Small ribosomal subunit protein uS9 (rpsI) in Escherichia coli [P0A7X3]

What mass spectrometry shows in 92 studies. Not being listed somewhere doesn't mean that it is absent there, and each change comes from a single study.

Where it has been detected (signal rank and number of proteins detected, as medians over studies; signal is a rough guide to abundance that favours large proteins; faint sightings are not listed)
  cultured cells (Escherichia coli with Escherichia virus T7): no. 22 of 2700 (1 study)
  cultured cells (Escherichia coli with Escherichia phage hildybeyeler): no. 23 of 2400 (1 study)
  biofilm: no. 84 of 2100 (2 studies, 26 to 140)
  cultured cells (Escherichia coli with Piromyces finnis): no. 83 of 1600 (1 study)
  cultured cells: no. 90 of 1600 (72 studies, middle half 51 to 130)
  cultured cells (Escherichia coli with Eggerthella lenta): no. 86 of 1300 (1 study)
  adhered cells: no. 180 of 1000 (1 study)
  bdelloplasts (Escherichia coli with Bdellovibrio bacteriovorus): no. 230 of 670 (1 study)
  SNU-C5 cells (Homo sapiens with Escherichia coli): no. 3400 of 9100 (1 study)

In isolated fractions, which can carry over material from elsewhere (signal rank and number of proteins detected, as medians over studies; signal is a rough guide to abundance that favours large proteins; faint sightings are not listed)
  cultured cells, 30S ribosomal particles: no. 12 of 1000 (1 study)
  cultured cells, soluble high molecular weight fraction: no. 17 of 1800 (1 study)
  cultured cells, ribosomes: no. 16 of 460 (2 studies, 11 to 22)
  cultured cells, 20S particles: no. 34 of 1100 (1 study)
  colony biofilm, outer membrane and extracellular matrix: no. 27 of 610 (1 study)
  cultured cells, Tris-soluble fraction: no. 32 of 830 (1 study)
  cultured cells, 40S particles: no. 39 of 1000 (1 study)
  cultured cells, 50S ribosomal particles: no. 41 of 860 (1 study)
  cultured cells, 50S ribosomal subunits: no. 37 of 560 (1 study)
  cultured cells, soluble fraction: no. 75 of 2100 (1 study)
  cultured cells, Tris/SDS-soluble fraction: no. 43 of 650 (1 study)
  cultured cells, insoluble fraction: no. 78 of 1500 (4 studies, 20 to 220)
  cultured cells, OOPS interphase: no. 84 of 1100 (1 study)
  cultured cells, inclusion bodies: no. 88 of 1100 (1 study)
  cultured cells, protein aggregates: no. 130 of 2400 (1 study)
  cultured cells, membrane vesicles, gradient fraction 2: no. 83 of 760 (1 study)
  cultured cells, extracellular vesicles: no. 80 of 660 (2 studies, 51 to 110)
  cultured cells, membrane vesicles, gradient fraction 11: no. 150 of 1900 (1 study)
  cultured cells, membrane vesicles, gradient fraction 10: no. 120 of 1100 (1 study)
  cultured cells, biomineralized gold nanoparticles: no. 59 of 230 (1 study)
  cultured cells, membrane vesicles: no. 160 of 1500 (1 study)
  cultured cells, membranes: no. 170 of 1600 (2 studies, 100 to 250)
  cultured cells, membrane vesicles, gradient fraction 8: no. 200 of 2000 (1 study)
  cultured cells, membrane vesicles, gradient fraction 7: no. 250 of 2000 (1 study)
  cultured cells, membrane vesicles, gradient fraction 6: no. 260 of 2000 (1 study)
  cultured cells, membrane vesicles, gradient fraction 5: no. 300 of 2000 (1 study)
  cultured cells, membrane vesicles, gradient fraction 3: no. 300 of 1600 (1 study)
  cultured cells, Tris/Triton X-100-soluble fraction: no. 230 of 820 (1 study)
  cultured cells, membrane vesicles, gradient fraction 4: no. 380 of 2000 (1 study)

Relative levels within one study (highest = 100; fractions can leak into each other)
  fractions of cultured cells: membrane vesicles, gradient fraction 2 100, membrane vesicles, gradient fraction 11 83, membrane vesicles, gradient fraction 10 71, membrane vesicles 70, down to membrane vesicles, gradient fraction 4 43
  fractions of cultured cells: Tris-soluble fraction 100, Tris/SDS-soluble fraction 83, Tris/Triton X-100-soluble fraction 14

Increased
  90 min outgrowth vs stationary phase (0 min), in Escherichia coli K-12 cells growing in LB: 3.7× (n=2)
  corramycin (0.125x MIC) vs DMSO, in Escherichia coli ATCC 25922 cells grown in LB to early stationary phase: 1.7× (n=4)
  glucose plus casamino acids vs glucose only, strain LY177, in Escherichia coli cells grown in M9 minimal medium: 1.7× (n=3)
  lyophilized vs flash-frozen cell pellets before bead-beating, in cultured Escherichia coli K-12 MG1655 cells grown in LB broth: 4.6× (n=5)
  EPEC-0 infection (2 h) vs uninfected, in human SNU-C5 colorectal cancer cells: 9.1× (n=2)
  EPEC-1 infection (2 h) vs uninfected, in human SNU-C5 colorectal cancer cells: 47× (n=2)
  EPEC-2 infection (2 h) vs uninfected, in human SNU-C5 colorectal cancer cells: 38× (n=2)
  EPEC-1 TirAA infection (2 h) vs uninfected, in human SNU-C5 colorectal cancer cells: 56× (n=2)

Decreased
  20S particles vs 30S particles, both in rneΔMTS strain, in 20S particles from sucrose gradients of Escherichia coli K-12 cells vs 30S ribosomal particles from sucrose gradients of Escherichia coli K-12 cells: 8.8× (n=3)
  RNase digestion vs no RNase, in OOPS interphase (protein-RNA adducts) from UV-cross-linked Escherichia coli cells: 1.6× (n=4)
  K4M* strain vs K4e parental strain, in engineered formatotrophic Escherichia coli K4 strains: 1.5× (n=3)
  evolved K4Me2 vs K4e parental strain, in engineered formatotrophic Escherichia coli K4 strains: 1.6× (n=3)
  strain LY177 vs strain BW25113, both in glucose, in Escherichia coli cells grown in M9 minimal medium: 2.1× (n=3)

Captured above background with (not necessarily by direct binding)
  Cysto-33 probe pull-down vs DMSO control, in Escherichia coli M6 mutant cells: 4.6× (n=4)
  Resc4 pull-down vs column without bait, in soluble lysate of Escherichia coli on Ni-NTA columns: 12× (n=2)

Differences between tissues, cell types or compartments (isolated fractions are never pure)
  Tris/Triton X-100-soluble fraction vs Tris-soluble fraction, in Escherichia coli K-12 MG1655 cells grown in LB to early stationary phase: 3.5× lower (n=3)